Proteome of human benign prostatic hyperplasia tissue [1-212 of 638]

Prostate tissue from men with benign prostatic hyperplasia, a non-cancerous enlargement of the gland common in older men, was collected fresh after surgery, lysed and profiled by label-free LC-MS/MS. Hyperplastic prostate consists of glandular epithelium embedded in an abundant fibromuscular stroma rich in smooth muscle cells and collagen.

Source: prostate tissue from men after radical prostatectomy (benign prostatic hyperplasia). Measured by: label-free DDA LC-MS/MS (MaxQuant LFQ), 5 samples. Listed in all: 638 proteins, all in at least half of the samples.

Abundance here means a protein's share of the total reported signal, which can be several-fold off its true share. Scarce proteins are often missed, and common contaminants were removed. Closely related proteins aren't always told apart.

- ALB	23%
- ACTC1/ACTA1	9.6%
- HBB	6.9%
- HBA1	5.9%
- DES	3.4%
- COL6A3	2.4%
- TAGLN	2.2%
- FLNA	2.1%
- H2BC4/H2BC12/H2BC14/…	1.6%
- TPM1	1.6%
- CALD1	1.4%
- CNN1	1.4%
- VIM	1.4%
- MYH11	1.3%
- COL6A2	1%
- KLK3	0.99%
- CSRP1	0.9%
- COL6A1	0.76%
- IGHG1	0.76%
- H4C1	0.69%
- ACTG1	0.62%
- HSPA1B/HSPA1A	0.57%
- TF	0.56%
- HSPG2	0.49%
- LGALS1	0.49%
- COL1A2	0.49%
- TLN1	0.48%
- APOA1	0.46%
- TPM2	0.45%
- IGLC3/IGLC2	0.45%
- DCN	0.45%
- CKB	0.42%
- GAPDH	0.41%
- HNRNPA2B1	0.38%
- LMNA	0.36%
- HSPB1	0.34%
- COL14A1	0.34%
- MYL6	0.34%
- ALDOA	0.34%
- TPI1	0.34%
- ACP3	0.33%
- KRT8	0.33%
- PFN1	0.32%
- VCL	0.31%
- SERPINA1	0.3%
- H3-3A/H3-4	0.3%
- HP	0.29%
- PGK1	0.28%
- H2AC14/H2AC12/H2AJ/…	0.25%
- ACTN1	0.23%
- SYNM	0.23%
- DSTN	0.23%
- MYLK	0.22%
- MSN	0.22%
- COL1A1	0.21%
- MYL9	0.21%
- SOD1	0.2%
- LUM	0.2%
- PRDX1	0.19%
- TUBB4B	0.19%
- YWHAZ	0.19%
- ANXA5	0.18%
- HSPA8	0.18%
- PLEC	0.17%
- PDIA3	0.16%
- HNRNPA1/HNRNPA1L2	0.16%
- PKM	0.16%
- EEF1A1P5/EEF1A1	0.16%
- HMGB1/HMGB1P1	0.15%
- GSN	0.15%
- MDH1	0.15%
- ENO1	0.14%
- HSP90B1	0.14%
- PARK7	0.14%
- IGKC	0.14%
- MYH9	0.14%
- C3	0.14%
- HSPB6	0.14%
- PRDX2	0.14%
- ANXA2/ANXA2P2	0.13%
- PEBP1	0.13%
- LAMC1	0.12%
- CALM3/CALM2/CALM1	0.12%
- IDH1	0.12%
- AZGP1	0.12%
- ANXA1	0.12%
- S100A11	0.12%
- LMNB2	0.12%
- S100A4	0.12%
- PRELP	0.11%
- PGAM1	0.11%
- HSP90AA1	0.11%
- PYGB	0.11%
- LAMB2	0.1%
- LASP1	0.1%
- HSPD1	0.1%
- ANXA6	0.1%
- IGHA1	0.1%
- FGA	0.1%
- H1-0	0.1%
- TUBA1B	0.096%
- TGFBI	0.096%
- SORD	0.094%
- FLNC	0.092%
- BGN	0.092%
- VCP	0.091%
- HNRNPA3	0.091%
- S100A6	0.091%
- DPYSL3	0.088%
- CFL1	0.087%
- FGG	0.086%
- APOH	0.085%
- GC	0.084%
- P4HB	0.084%
- VWA1	0.083%
- B2M	0.083%, detected in 4 of 5
- TPM4	0.082%
- SYNPO2	0.082%
- PALLD	0.08%
- KRT18	0.08%
- OGN	0.079%
- WDR1	0.079%
- ATP5F1A	0.078%
- MT1X/MT2A/MT1G/…	0.078%
- GNB2/GNB4	0.077%
- EMILIN1	0.077%
- PTMS	0.075%
- CAP1	0.075%
- PPIA	0.074%
- PRKCSH	0.073%
- ACTN4	0.07%
- SORBS1	0.07%
- IGHG4	0.069%
- IGHG3	0.068%
- LMOD1	0.068%
- HNRNPC	0.068%
- MIF	0.066%
- YWHAG	0.065%
- NPM1	0.065%
- SRSF2	0.063%
- CRYAB	0.062%
- MDH2	0.062%
- HNRNPM	0.062%
- MSMB	0.061%, detected in 4 of 5
- AHNAK	0.061%
- LDHB	0.061%
- SFN	0.061%
- IGHG2	0.06%
- HSP90AB1	0.06%
- A2M	0.06%
- SMTN	0.057%
- EEF2	0.056%
- NID2	0.056%
- TPT1	0.055%
- IGKV3D-7/IGKV3-15	0.054%
- RSU1	0.054%
- CFB	0.054%
- HNRNPD	0.053%
- EZR	0.052%
- ATP5F1B	0.052%
- HSPA5	0.051%
- SEPTIN7	0.051%
- TKT	0.051%
- ORM1	0.05%
- TXN	0.05%
- LGALS3BP	0.049%
- PTMA	0.049%
- HNRNPL	0.049%
- NID1	0.049%
- KNG1	0.048%
- RPS10	0.048%
- HMGN2	0.048%
- FBN1	0.047%
- FHL1	0.046%
- UBA1	0.045%
- TNC	0.045%
- C4B	0.045%
- CP	0.045%
- LPP	0.045%
- TALDO1	0.044%
- LTF	0.044%, detected in 4 of 5
- MAP4	0.044%
- GLOD4	0.043%
- HPX	0.043%
- APOA2	0.042%, detected in 3 of 5
- TNS1	0.042%
- RBMX	0.042%
- LAMA5	0.041%
- FN1	0.041%
- VTN	0.041%
- CBR1	0.041%
- TUBB	0.041%
- CCT2	0.04%
- EHD2	0.039%
- CALR	0.039%
- OLFML1	0.036%
- ANXA7	0.036%
- CORO1C	0.036%
- TGM2	0.036%
- UQCRC2	0.035%
- ACTA2	0.035%, detected in 3 of 5
- PPIB	0.034%
- SPTAN1	0.034%
- FLNB	0.034%
- PDIA6	0.034%
- RPS3A	0.034%
- FBLN1	0.034%
- SFPQ	0.034%
- GPI	0.033%
- ALDH9A1	0.033%
- HNRNPU	0.033%
- RPS15	0.033%, detected in 4 of 5

Smooth muscle proteins (desmin, transgelin, calponin-1, caldesmon, myosin-11, tropomyosin) and collagen VI chains rank high, reflecting the fibromuscular stroma. Prostate-specific antigen (KLK3) and prostatic acid phosphatase (ACP3) mark the secretory epithelium. Albumin, haemoglobin and immunoglobulins are prominent because the tissue retains blood and interstitial fluid.